Proteome of whole mouse embryos at embryonic day 7.5 [1-408 of 5712]

Mouse embryos were collected at embryonic day 7.5, during gastrulation, when the epiblast is forming the three germ layers, and their proteins were measured by label-free mass spectrometry. At this stage the embryo is a small cup-shaped egg cylinder surrounded by visceral endoderm, an extraembryonic layer that takes up and processes maternal nutrients.

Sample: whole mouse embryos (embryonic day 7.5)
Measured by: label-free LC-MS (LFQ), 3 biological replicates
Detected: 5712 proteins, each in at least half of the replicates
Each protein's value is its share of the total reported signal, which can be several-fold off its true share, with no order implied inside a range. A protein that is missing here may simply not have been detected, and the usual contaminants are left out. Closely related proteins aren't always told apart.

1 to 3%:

| gene | accession | protein |
| --- | --- | --- |
| Actg1 | P63260 | Actin, cytoplasmic 2 |
| Eef1a1 | P10126 | Elongation factor 1-alpha 1 |
| Eef2 | P58252 | Elongation factor 2 |
| Eno1 | P17182 | Alpha-enolase |
| Gapdh | P16858 | Glyceraldehyde-3-phosphate dehydrogenase |
| H4c1 | P62806 | Histone H4 |
| Hsp90ab1 | P11499 | Heat shock protein HSP 90-beta |
| Hspa8 | P63017 | Heat shock cognate 71 kDa protein |
| Pkm | P52480 | Pyruvate kinase PKM |

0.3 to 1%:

| gene name | accession | protein name |
| --- | --- | --- |
| Aldoa | A6ZI44 | Fructose-bisphosphate aldolase |
| Atp5f1a | Q03265 | ATP synthase F(1) complex subunit alpha, mitochondrial |
| Atp5f1b | P56480 | ATP synthase F(1) complex catalytic subunit beta, mitochondrial |
| Cct2 | P80314 | T-complex protein 1 subunit beta |
| Cct3 | P80318 | T-complex protein 1 subunit gamma |
| Cct4 | P80315 | T-complex protein 1 subunit delta |
| Cct8 | P42932 | T-complex protein 1 subunit theta |
| Ddx5 | Q61656 | Probable ATP-dependent RNA helicase DDX5 |
| Eif4a1 | P60843 | Eukaryotic initiation factor 4A-I |
| H2bc4/H2bc9/H2bc14 | Q6ZWY9 | Histone H2B type 1-C/E/G |
| Hist1h2ap/Hist1h2ao/Hist1h2an/… | C0HKE9 | Histone H2A type 1-P |
| Hnrnpk | P61979 | Heterogeneous nuclear ribonucleoprotein K |
| Hnrnpm | Q9D0E1 | Heterogeneous nuclear ribonucleoprotein M |
| Hsp90aa1 | P07901 | Heat shock protein HSP 90-alpha |
| Hspa4 | Q61316 | Heat shock 70 kDa protein 4 |
| Hspa5 | P20029 | Endoplasmic reticulum chaperone BiP |
| Hspd1 | P63038 | 60 kDa heat shock protein, mitochondrial |
| Ldha | P06151 | L-lactate dehydrogenase A chain |
| Myh9 | Q8VDD5 | Myosin-9 |
| Ncl | P09405 | Nucleolin |
| Npm1 | Q61937 | Nucleophosmin |
| Pgk1 | P09411 | Phosphoglycerate kinase 1 |
| Ppia | P17742 | Peptidyl-prolyl cis-trans isomerase A |
| Prdx1 | P35700 | Peroxiredoxin-1 |
| Rack1 | P68040 | Small ribosomal subunit protein RACK1 |
| Rpl4 | Q9D8E6 | Large ribosomal subunit protein uL4 |
| Rpl7 | P14148 | Large ribosomal subunit protein uL30 |
| Rps3 | P62908 | Small ribosomal subunit protein uS3 |
| Rps3a | P97351 | Small ribosomal subunit protein eS1 |
| Rps9 | Q6ZWN5 | Small ribosomal subunit protein uS4 |
| Tcp1 | P11983 | T-complex protein 1 subunit alpha |
| Tuba1b | P05213 | Tubulin alpha-1B chain |
| Tubb4b | P68372 | Tubulin beta-4B chain |
| Vcp | Q01853 | Transitional endoplasmic reticulum ATPase |
| Ywhae | P62259 | 14-3-3 protein epsilon |
| Ywhaz | P63101 | 14-3-3 protein zeta/delta |

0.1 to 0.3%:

| gene | protein id | protein |
| --- | --- | --- |
| Actn4 | P57780 | Alpha-actinin-4 |
| Ahcy | P50247 | Adenosylhomocysteinase |
| Alb | P07724 | Albumin |
| Anp32a | O35381 | Acidic leucine-rich nuclear phosphoprotein 32 family member A |
| Atic | Q9CWJ9 | Bifunctional purine biosynthesis protein ATIC |
| C3 | P01027 | Complement C3 |
| Cad | B2RQC6 | Multifunctional protein CAD |
| Calr | P14211 | Calreticulin |
| Cand1 | Q6ZQ38 | Cullin-associated NEDD8-dissociated protein 1 |
| Cct5 | P80316 | T-complex protein 1 subunit epsilon |
| Cct6a | P80317 | T-complex protein 1 subunit zeta |
| Cct7 | P80313 | T-complex protein 1 subunit eta |
| Cfl1 | P18760 | Cofilin-1 |
| Cltc | Q68FD5 | Clathrin heavy chain 1 |
| Cse1l | Q9ERK4 | Exportin-2 |
| Cubn | Q9JLB4 | Cubilin |
| Ddx21 | Q9JIK5 | Nucleolar RNA helicase 2 |
| Ddx3x | Q62167 | ATP-dependent RNA helicase DDX3X |
| Dhx9 | E9QNN1 | ATP-dependent RNA helicase A |
| Dync1h1 | Q9JHU4 | Cytoplasmic dynein 1 heavy chain 1 |
| Eef1d | P57776 | Elongation factor 1-delta |
| Eef1g | Q9D8N0 | Elongation factor 1-gamma |
| Eif2s3x | Q9Z0N1 | Eukaryotic translation initiation factor 2 subunit 3, X-linked |
| Eif3a | P23116 | Eukaryotic translation initiation factor 3 subunit A |
| Eif4a3 | Q91VC3 | Eukaryotic initiation factor 4A-III |
| Eif4g1 | E9PVC5 | Eukaryotic translation initiation factor 4, gamma 1 |
| Eif5a | P63242 | Eukaryotic translation initiation factor 5A-1 |
| Eprs1 | Q8CGC7 | Bifunctional glutamate/proline--tRNA ligase |
| Fasn | P19096 | Fatty acid synthase |
| Fkbp4 | P30416 | Peptidyl-prolyl cis-trans isomerase FKBP4 |
| Flna | Q8BTM8 | Filamin-A |
| Flnb | Q80X90 | Filamin-B |
| Fn1 | P11276 | Fibronectin |
| Fscn1 | Q61553 | Fascin |
| Gart | Q64737 | Trifunctional purine biosynthetic protein adenosine-3 |
| Gdi2 | Q61598 | Rab GDP dissociation inhibitor beta |
| Got2 | P05202 | Aspartate aminotransferase, mitochondrial |
| Gpi | P06745 | Glucose-6-phosphate isomerase |
| H1-3 | P43277 | Histone H1.3 |
| H1-5 | P43276 | Histone H1.5 |
| H3c2 | P84228 | Histone H3.2 |
| Hmgb1 | P63158 | High mobility group protein B1 |
| Hnrnpa1 | P49312 | Heterogeneous nuclear ribonucleoprotein A1 |
| Hnrnpa2b1 | O88569 | Heterogeneous nuclear ribonucleoproteins A2/B1 |
| Hnrnpa3 | Q8BG05 | Heterogeneous nuclear ribonucleoprotein A3 |
| Hnrnpc | Q9Z204 | Heterogeneous nuclear ribonucleoproteins C1/C2 |
| Hnrnpd | Q60668 | Heterogeneous nuclear ribonucleoprotein D0 |
| Hnrnpf | Q9Z2X1 | Heterogeneous nuclear ribonucleoprotein F |
| Hnrnph1 | O35737 | Heterogeneous nuclear ribonucleoprotein H |
| Hnrnpl | G5E924 | Heterogeneous nuclear ribonucleoprotein L |
| Hnrnpu | Q8VEK3 | Heterogeneous nuclear ribonucleoprotein U |
| Hsp90b1 | P08113 | Endoplasmin |
| Hspa9 | P38647 | Stress-70 protein, mitochondrial |
| Hspe1 | Q64433 | 10 kDa heat shock protein, mitochondrial |
| Hsph1 | Q61699 | Heat shock protein 105 kDa |
| Igf2bp1 | O88477 | Insulin-like growth factor 2 mRNA-binding protein 1 |
| Impdh2 | P24547 | Inosine-5'-monophosphate dehydrogenase 2 |
| Ipo5 | Q8BKC5 | Importin-5 |
| Kpnb1 | P70168 | Importin subunit beta-1 |
| Krt18 | P05784 | Keratin, type I cytoskeletal 18 |
| Krt8 | P11679 | Keratin, type II cytoskeletal 8 |
| Lmnb1 | P14733 | Lamin-B1 |
| Mcm3 | P25206 | DNA replication licensing factor MCM3 |
| Mcm5 | P49718 | DNA replication licensing factor MCM5 |
| Mdh2 | P08249 | Malate dehydrogenase, mitochondrial |
| Mif | P34884 | Macrophage migration inhibitory factor |
| Mthfd1 | Q922D8 | C-1-tetrahydrofolate synthase, cytoplasmic |
| Mybbp1a | Q7TPV4 | Myb-binding protein 1A |
| Myh10 | Q61879 | Myosin-10 |
| Nap1l1 | P28656 | Nucleosome assembly protein 1-like 1 |
| Nasp | Q99MD9 | Nuclear autoantigenic sperm protein |
| Nme2 | Q01768 | Nucleoside diphosphate kinase B |
| Nono | Q99K48 | Non-POU domain-containing octamer-binding protein |
| Nup205 | B9EJ54 | Nucleoporin 205 |
| P4hb | P09103 | Protein disulfide-isomerase |
| Pa2g4 | P50580 | Proliferation-associated protein 2G4 |
| Pabpc1 | P29341 | Polyadenylate-binding protein 1 |
| Paics | Q9DCL9 | Bifunctional phosphoribosylaminoimidazole carboxylase/phosphoribosylaminoimidazole succinocarboxamide synthetase |
| Pcbp1 | P60335 | Poly(rC)-binding protein 1 |
| Pcna | P17918 | Proliferating cell nuclear antigen |
| Pdia3 | P27773 | Protein disulfide-isomerase A3 |
| Pdia4 | P08003 | Protein disulfide-isomerase A4 |
| Pfn1 | P62962 | Profilin-1 |
| Pgam1 | Q9DBJ1 | Phosphoglycerate mutase 1 |
| Phgdh | Q61753 | D-3-phosphoglycerate dehydrogenase |
| Ppp2r1a | Q76MZ3 | Serine/threonine-protein phosphatase 2A 65 kDa regulatory subunit A alpha isoform |
| Prdx2 | Q61171 | Peroxiredoxin-2 |
| Prpf8 | Q99PV0 | Pre-mRNA-processing-splicing factor 8 |
| Ptbp1 | P17225 | Polypyrimidine tract-binding protein 1 |
| Ptma | P26350 | Prothymosin alpha |
| Ran | P62827 | GTP-binding nuclear protein Ran |
| Rpl10/Rpl10l | Q6ZWV3 | Large ribosomal subunit protein uL16 |
| Rpl10a | P53026 | Large ribosomal subunit protein uL1 |
| Rpl11 | Q9CXW4 | Large ribosomal subunit protein uL5 |
| Rpl12 | P35979 | Large ribosomal subunit protein uL11 |
| Rpl13 | P47963 | Large ribosomal subunit protein eL13 |
| Rpl13a | P19253 | Large ribosomal subunit protein uL13 |
| Rpl15 | Q9CZM2 | Large ribosomal subunit protein eL15 |
| Rpl18 | P35980 | Large ribosomal subunit protein eL18 |
| Rpl18a | P62717 | Large ribosomal subunit protein eL20 |
| Rpl21 | O09167 | Large ribosomal subunit protein eL21 |
| Rpl23 | P62830 | Large ribosomal subunit protein uL14 |
| Rpl23a | P62751 | Large ribosomal subunit protein uL23 |
| Rpl24 | Q8BP67 | Large ribosomal subunit protein eL24 |
| Rpl26 | P61255 | Large ribosomal subunit protein uL24 |
| Rpl27 | P61358 | Large ribosomal subunit protein eL27 |
| Rpl27a | P14115 | Large ribosomal subunit protein uL15 |
| Rpl28 | P41105 | Large ribosomal subunit protein eL28 |
| Rpl3 | P27659 | Large ribosomal subunit protein uL3 |
| Rpl31 | P62900 | Large ribosomal subunit protein eL31 |
| Rpl36 | P47964 | Large ribosomal subunit protein eL36 |
| Rpl5 | P47962 | Large ribosomal subunit protein uL18 |
| Rpl6 | P47911 | Large ribosomal subunit protein eL6 |
| Rpl7a | P12970 | Large ribosomal subunit protein eL8 |
| Rpl8 | P62918 | Large ribosomal subunit protein uL2 |
| Rpl9 | P51410 | Large ribosomal subunit protein uL6 |
| Rplp0 | P14869 | Large ribosomal subunit protein uL10 |
| Rplp2 | P99027 | Large ribosomal subunit protein P2 |
| Rps10 | P63325 | Small ribosomal subunit protein eS10 |
| Rps11 | P62281 | Small ribosomal subunit protein uS17 |
| Rps12 | P63323 | Small ribosomal subunit protein eS12 |
| Rps13 | P62301 | Small ribosomal subunit protein uS15 |
| Rps14 | P62264 | Small ribosomal subunit protein uS11 |
| Rps15a | P62245 | Small ribosomal subunit protein uS8 |
| Rps16 | P14131 | Small ribosomal subunit protein uS9 |
| Rps17 | P63276 | Small ribosomal subunit protein eS17 |
| Rps18 | P62270 | Small ribosomal subunit protein uS13 |
| Rps19 | Q9CZX8 | Small ribosomal subunit protein eS19 |
| Rps2 | P25444 | Small ribosomal subunit protein uS5 |
| Rps20 | P60867 | Small ribosomal subunit protein uS10 |
| Rps23 | P62267 | Small ribosomal subunit protein uS12 |
| Rps25 | P62852 | Small ribosomal subunit protein eS25 |
| Rps27 | Q6ZWU9 | Small ribosomal subunit protein eS27 |
| Rps27a | P62983 | Ubiquitin-ribosomal protein eS31 fusion protein |
| Rps4x | P62702 | Small ribosomal subunit protein eS4 |
| Rps5 | P97461 | Small ribosomal subunit protein uS7 |
| Rps6 | P62754 | Small ribosomal subunit protein eS6 |
| Rps7 | P62082 | Small ribosomal subunit protein eS7 |
| Rps8 | P62242 | Small ribosomal subunit protein eS8 |
| Rpsa | P14206 | Small ribosomal subunit protein uS2 |
| Serbp1 | Q9CY58 | SERPINE1 mRNA-binding protein 1 |
| Serpinh1 | P19324 | Serpin H1 |
| Set | Q9EQU5 | Protein SET |
| Sfpq | Q8VIJ6 | Splicing factor, proline- and glutamine-rich |
| Slc25a5 | P51881 | ADP/ATP translocase 2 |
| Stip1 | Q60864 | Stress-induced-phosphoprotein 1 |
| Tkt | P40142 | Transketolase |
| Top2a | Q01320 | DNA topoisomerase 2-alpha |
| Tpi1 | P17751 | Triosephosphate isomerase |
| Tpm3 | Q58E70 | Tpm3 protein |
| Tpr | Q7M739 | Nucleoprotein TPR |
| Tpt1 | P63028 | Translationally-controlled tumor protein |
| Trim28 | Q62318 | Transcription intermediary factor 1-beta |
| Tubb5 | P99024 | Tubulin beta-5 chain |
| Uba1 | Q02053 | Ubiquitin-like modifier-activating enzyme 1 |
| Vars1 | Q9Z1Q9 | Valine--tRNA ligase |
| Vdac1 | Q60932 | Non-selective voltage-gated ion channel VDAC1 |

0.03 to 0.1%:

| gene | accession | protein |
| --- | --- | --- |
| Aars1 | Q8BGQ7 | Alanine--tRNA ligase, cytoplasmic |
| Abce1 | P61222 | ATP-binding cassette sub-family E member 1 |
| Acly | Q91V92 | ATP-citrate synthase |
| Aco2 | Q99KI0 | Aconitate hydratase, mitochondrial |
| Akr1b1 | P45376 | Aldo-keto reductase family 1 member B1 |
| Aldh2 | P47738 | Aldehyde dehydrogenase, mitochondrial |
| Anp32b | Q9EST5 | Acidic leucine-rich nuclear phosphoprotein 32 family member B |
| Ap2b1 | Q9DBG3 | AP-2 complex subunit beta |
| Apob | E9Q414 | Apolipoprotein B-100 |
| Arf1/Arf3 | P84078 | ADP-ribosylation factor 1 |
| Arhgdia | Q99PT1 | Rho GDP-dissociation inhibitor 1 |
| Atp1a1 | Q8VDN2 | Sodium/potassium-transporting ATPase subunit alpha-1 |
| Atp2a2 | O55143 | Sarcoplasmic/endoplasmic reticulum calcium ATPase 2 |
| Atp5po | Q9DB20 | ATP synthase peripheral stalk subunit OSCP, mitochondrial |
| Btf3 | Q3UJR8 | Transcription factor BTF3 |
| Bzw1 | Q9CQC6 | eIF5-mimic protein 2 |
| Cacybp | Q9CXW3 | Calcyclin-binding protein |
| Calm3/Calm2/Calm1 | P0DP28 | Calmodulin-3 |
| Canx | P35564 | Calnexin |
| Cap1 | P40124 | Adenylyl cyclase-associated protein 1 |
| Caprin1 | Q60865 | Caprin-1 |
| Cdc37 | Q61081 | Hsp90 co-chaperone Cdc37 |
| Chd4 | Q6PDQ2 | Chromodomain-helicase-DNA-binding protein 4 |
| Cnbp | P53996 | CCHC-type zinc finger nucleic acid binding protein |
| Copa | Q8CIE6 | Coatomer subunit alpha |
| Copb1 | Q9JIF7 | Coatomer subunit beta |
| Cs | Q9CZU6 | Citrate synthase, mitochondrial |
| Ctnna1 | P26231 | Catenin alpha-1 |
| Ctnnb1 | Q02248 | Catenin beta-1 |
| Dars1 | Q922B2 | Aspartate--tRNA ligase, cytoplasmic |
| Ddb1 | Q3U1J4 | DNA damage-binding protein 1 |
| Ddx1 | Q91VR5 | ATP-dependent RNA helicase DDX1 |
| Ddx17 | Q501J6 | Probable ATP-dependent RNA helicase DDX17 |
| Ddx39b | Q9Z1N5 | Spliceosome RNA helicase Ddx39b |
| Dhx15 | O35286 | ATP-dependent RNA helicase DHX15 |
| Dnmt1 | P13864 | DNA (cytosine-5)-methyltransferase 1 |
| Dnmt3b | O88509 | DNA (cytosine-5)-methyltransferase 3B |
| Dpysl2 | O08553 | Dihydropyrimidinase-related protein 2 |
| Dut | Q9CQ43 | Deoxyuridine 5'-triphosphate nucleotidohydrolase |
| Eef1b | O70251 | Elongation factor 1-beta |
| Eftud2 | O08810 | 116 kDa U5 small nuclear ribonucleoprotein component |
| Eif2s1 | Q6ZWX6 | Eukaryotic translation initiation factor 2 subunit 1 |
| Eif3b | Q8JZQ9 | Eukaryotic translation initiation factor 3 subunit B |
| Eif3c | Q8R1B4 | Eukaryotic translation initiation factor 3 subunit C |
| Eif3e | P60229 | Eukaryotic translation initiation factor 3 subunit E |
| Eif3f | Q9DCH4 | Eukaryotic translation initiation factor 3 subunit F |
| Eif3l | Q8QZY1 | Eukaryotic translation initiation factor 3 subunit L |
| Elavl1 | P70372 | ELAV-like protein 1 |
| Emb | P21995 | Embigin |
| Ezr | P26040 | Ezrin |
| Fubp1 | Q91WJ8 | Far upstream element-binding protein 1 |
| Fus | P56959 | RNA-binding protein FUS |
| G3bp1 | P97855 | Ras GTPase-activating protein-binding protein 1 |
| Gars1 | Q9CZD3 | Glycine--tRNA ligase |
| Gcn1 | E9PVA8 | Stalled ribosome sensor GCN1 |
| Gmps | Q3THK7 | GMP synthase [glutamine-hydrolyzing] |
| Gpx3 | P46412 | Glutathione peroxidase 3 |
| Gtf2i | Q9ESZ8 | General transcription factor II-I |
| H1-1 | P43275 | Histone H1.1 |
| H1-4 | P43274 | Histone H1.4 |
| H2ac20/Hist2h2aa1 | Q64523 | Histone H2A type 2-C |
| H2az2/H2az1 | Q3THW5 | Histone H2A.V |
| Hba-a1 | Q91VB8 | Alpha globin 1 |
| Hbb-b1 | P02088 | Hemoglobin subunit beta-1 |
| Hdac1 | O09106 | Histone deacetylase 1 |
| Hdlbp | Q8VDJ3 | Vigilin |
| Hk2 | O08528 | Hexokinase-2 |
| Hmgb2 | P30681 | High mobility group protein B2 |
| Hnrnpab | Q99020 | Heterogeneous nuclear ribonucleoprotein A/B |
| Hyou1 | Q9JKR6 | Hypoxia up-regulated protein 1 |
| Iars1 | Q8BU30 | Isoleucine--tRNA ligase, cytoplasmic |
| Igf2bp3 | Q9CPN8 | Insulin-like growth factor 2 mRNA-binding protein 3 |
| Ilf3 | A0A1L1STE4 | Interleukin enhancer binding factor 3 |
| Iqgap1 | Q9JKF1 | Ras GTPase-activating-like protein IQGAP1 |
| Kars1 | Q99MN1 | Lysine--tRNA ligase |
| Khsrp | Q3U0V1 | Far upstream element-binding protein 2 |
| Kpna2 | P52293 | Importin subunit alpha-1 |
| Lap3 | Q9CPY7 | Cytosol aminopeptidase |
| Lars1 | Q8BMJ2 | Leucine--tRNA ligase, cytoplasmic |
| Lin28a | Q8K3Y3 | Protein lin-28 homolog A |
| Lrpprc | Q6PB66 | Leucine-rich PPR motif-containing protein, mitochondrial |
| Lrrc59 | Q922Q8 | Leucine-rich repeat-containing protein 59 |
| Mat2a | Q3THS6 | S-adenosylmethionine synthase isoform type-2 |
| Matr3 | Q8K310 | Matrin-3 |
| Mcm2 | P97310 | DNA replication licensing factor MCM2 |
| Mcm4 | P49717 | DNA replication licensing factor MCM4 |
| Mcm6 | P97311 | DNA replication licensing factor MCM6 |
| Mcm7 | Q61881 | DNA replication licensing factor MCM7 |
| Mki67 | E9PVX6 | Proliferation marker protein Ki-67 |
| Msh2 | P43247 | DNA mismatch repair protein Msh2 |
| Msh6 | P54276 | DNA mismatch repair protein Msh6 |
| Msn | P26041 | Moesin |
| Myl6 | Q642K0 | Myl6 protein |
| Naa15 | Q80UM3 | N-alpha-acetyltransferase 15, NatA auxiliary subunit |
| Naca | P70670 | Nascent polypeptide-associated complex subunit alpha, muscle-specific form |
| Nedd4 | P46935 | E3 ubiquitin-protein ligase NEDD4 |
| Nherf1 | P70441 | Na(+)/H(+) exchange regulatory cofactor NHE-RF1 |
| Nop56 | Q9D6Z1 | Nucleolar protein 56 |
| Nop58 | Q6DFW4 | Nucleolar protein 58 |
| Nudc | O35685 | Nuclear migration protein nudC |
| Numa1 | E9Q7G0 | Nuclear mitotic apparatus protein 1 |
| Oat | P29758 | Ornithine aminotransferase, mitochondrial |
| Pabpc4 | Q6PHQ9 | Polyadenylate-binding protein |
| Park7 | Q99LX0 | Parkinson disease protein 7 homolog |
| Parp1 | P11103 | Poly [ADP-ribose] polymerase 1 |
| Pcbp2 | Q61990 | Poly(rC)-binding protein 2 |
| Pdia6 | Q3TML0 | Protein disulfide-isomerase A6 |
| Pebp1 | P70296 | Phosphatidylethanolamine-binding protein 1 |
| Pfkl | P12382 | ATP-dependent 6-phosphofructokinase, liver type |
| Pgd | Q9DCD0 | 6-phosphogluconate dehydrogenase, decarboxylating |
| Phb1 | P67778 | Prohibitin 1 |
| Phb2 | O35129 | Prohibitin-2 |
| Ppa1 | Q9D819 | Inorganic pyrophosphatase |
| Ppib | P24369 | Peptidyl-prolyl cis-trans isomerase B |
| Ppid | Q9CR16 | Peptidyl-prolyl cis-trans isomerase D |
| Ppp1ca | P62137 | Serine/threonine-protein phosphatase PP1-alpha catalytic subunit |
| Prdx4 | O08807 | Peroxiredoxin-4 |
| Prdx6 | Q6GT24 | Peroxiredoxin-6 |
| Prmt1 | Q9JIF0 | Protein arginine N-methyltransferase 1 |
| Prpf19 | Q99KP6 | Pre-mRNA-processing factor 19 |
| Psat1 | Q99K85 | Phosphoserine aminotransferase |
| Psma3 | O70435 | Proteasome subunit alpha type-3 |
| Psma4 | Q9R1P0 | Proteasome subunit alpha type-4 |
| Psma6 | Q9QUM9 | Proteasome subunit alpha type-6 |
| Psma7 | Q9Z2U0 | Proteasome subunit alpha type-7 |
| Psmc1 | P62192 | 26S proteasome regulatory subunit 4 |
| Psmc2 | P46471 | 26S proteasome regulatory subunit 7 |
| Psmc3 | Q3U8Y7 | 26S proteasome regulatory subunit 6A |
| Psmc6 | P62334 | 26S proteasome regulatory subunit 10B |
| Psmd1 | Q3TXS7 | 26S proteasome non-ATPase regulatory subunit 1 |
| Psmd11 | Q8BG32 | 26S proteasome non-ATPase regulatory subunit 11 |
| Psmd13 | Q9WVJ2 | 26S proteasome non-ATPase regulatory subunit 13 |
| Psmd2 | Q8VDM4 | 26S proteasome non-ATPase regulatory subunit 2 |
| Psph | Q99LS3 | Phosphoserine phosphatase |
| Ptges3 | Q9R0Q7 | Prostaglandin E synthase 3 |
| Rab1a | Q5SW88 | small monomeric GTPase |
| Ranbp1 | P34022 | Ran-specific GTPase-activating protein |
| Ranbp2 | Q9ERU9 | E3 SUMO-protein ligase RanBP2 |
| Rangap1 | P46061 | Ran GTPase-activating protein 1 |
| Rars1 | Q9D0I9 | Arginine--tRNA ligase, cytoplasmic |
| Rbbp7 | Q60973 | Histone-binding protein RBBP7 |
| Rbmxl1 | Q91VM5 | RNA binding motif protein, X-linked-like-1 |
| Rcc2 | Q8BK67 | Protein RCC2 |
| Rdx | P26043 | Radixin |
| Rhoa | Q9QUI0 | Transforming protein RhoA |
| Rpl14 | Q9CR57 | Large ribosomal subunit protein eL14 |
| Rpl17 | Q9CPR4 | Large ribosomal subunit protein uL22 |
| Rpl19 | P84099 | Large ribosomal subunit protein eL19 |
| Rpl22 | P67984 | Large ribosomal subunit protein eL22 |
| Rpl30 | P62889 | Large ribosomal subunit protein eL30 |
| Rpl32 | P62911 | Large ribosomal subunit protein eL32 |
| Rpl34 | Q9D1R9 | Large ribosomal subunit protein eL34 |
| Rpl35 | Q6ZWV7 | Large ribosomal subunit protein uL29 |
| Rpl35a | O55142 | Large ribosomal subunit protein eL33 |
| Rpl36a | P83882 | Large ribosomal subunit protein eL42 |
| Rpl37a | P61514 | Large ribosomal subunit protein eL43 |
| Rplp1 | P47955 | Large ribosomal subunit protein P1 |
| Rpn1 | Q91YQ5 | Dolichyl-diphosphooligosaccharide--protein glycosyltransferase subunit 1 |
| Rps21 | Q9CQR2 | Small ribosomal subunit protein eS21 |
| Rps26 | P62855 | Small ribosomal subunit protein eS26 |
| Rps28 | P62858 | Small ribosomal subunit protein eS28 |
| Rrbp1 | Q99PL5 | Ribosome-binding protein 1 |
| Rrm1 | P07742 | Ribonucleoside-diphosphate reductase large subunit |
| Ruvbl1 | P60122 | RuvB-like 1 |
| Ruvbl2 | Q9WTM5 | RuvB-like 2 |
| Serpina3k | P07759 | Serine protease inhibitor A3K |
| Sf3a1 | Q8K4Z5 | Splicing factor 3A subunit 1 |
| Sf3b1 | Q99NB9 | Splicing factor 3B subunit 1 |
| Sf3b3 | Q921M3 | Splicing factor 3B subunit 3 |
| Shmt2 | Q9CZN7 | Serine hydroxymethyltransferase, mitochondrial |
| Slc25a3 | Q8VEM8 | Solute carrier family 25 member 3 |
| Slc2a3 | P32037 | Solute carrier family 2, facilitated glucose transporter member 3 |
| Smarca5 | Q91ZW3 | SWI/SNF-related matrix-associated actin-dependent regulator of chromatin subfamily A member 5 |
| Smarcc1 | P97496 | SWI/SNF complex subunit SMARCC1 |
| Snd1 | Q78PY7 | Staphylococcal nuclease domain-containing protein 1 |
| Snrnp200 | Q6P4T2 | U5 small nuclear ribonucleoprotein 200 kDa helicase |
| Snrpd2 | P62317 | Small nuclear ribonucleoprotein Sm D2 |
| Sptan1 | P16546 | Spectrin alpha chain, non-erythrocytic 1 |
| Sptbn1 | Q62261 | Spectrin beta chain, non-erythrocytic 1 |
| Srrm2 | Q8BTI8 | Serine/arginine repetitive matrix protein 2 |
| Srsf1 | Q6PDM2 | Serine/arginine-rich splicing factor 1 |
| Srsf6 | Q3TWW8 | Serine/arginine-rich splicing factor 6 |
| Ssb | P32067 | Lupus La protein homolog |
| Ssrp1 | Q08943 | FACT complex subunit SSRP1 |
| St13 | Q99L47 | Hsc70-interacting protein |
| Sumo2 | P61957 | Small ubiquitin-related modifier 2 |
| Supt16h | Q920B9 | FACT complex subunit SPT16 |
| Syncrip | Q7TMK9 | Heterogeneous nuclear ribonucleoprotein Q |
| Taldo1 | Q93092 | Transaldolase |
| Tardbp | Q921F2 | TAR DNA-binding protein 43 |
| Thop1 | Q8C1A5 | Thimet oligopeptidase |
| Tln1 | P26039 | Talin-1 |
| Tnpo1 | Q8BFY9 | Transportin-1 |
| Top1 | Q04750 | DNA topoisomerase 1 |
| Tufm | Q8BFR5 | Elongation factor Tu, mitochondrial |
| Ube2n | P61089 | Ubiquitin-conjugating enzyme E2 N |
| Umps | P13439 | Uridine 5'-monophosphate synthase |
| Uqcrc2 | Q9DB77 | Cytochrome b-c1 complex subunit 2, mitochondrial |
| Vdac2 | Q60930 | Non-selective voltage-gated ion channel VDAC2 |
| Vim | P20152 | Vimentin |
| Xpo1 | Q6P5F9 | Exportin-1 |
| Ybx1 | P62960 | Y-box-binding protein 1 |
| Ywhab | Q9CQV8 | 14-3-3 protein beta/alpha |
| Ywhag | P61982 | 14-3-3 protein gamma |
| Ywhah | P68510 | 14-3-3 protein eta |
| Ywhaq | P68254 | 14-3-3 protein theta |

Glycolytic enzymes, chaperones, translation factors, histones and ribosomal proteins lead the list, as expected for rapidly dividing embryonic cells. Samples at this stage can include extraembryonic tissue and traces of maternal material along with the embryo proper.